== C14orf1 protein (C14orf1) in Homo sapiens ==

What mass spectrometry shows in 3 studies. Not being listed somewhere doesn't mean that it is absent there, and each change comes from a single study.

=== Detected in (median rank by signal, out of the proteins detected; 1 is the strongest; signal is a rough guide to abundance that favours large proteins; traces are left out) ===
  brain microvascular endothelial cells  rank 2200 of 4900 (1 study)
  LM2 cells  rank 5100 of 7400 (1 study)

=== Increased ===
  pancreatic cells differentiated in vitro from human embryonic stem cell line HUES8; day 59 duct-like organoids vs day 13 pancreatic progenitors: 1.6x (n=3)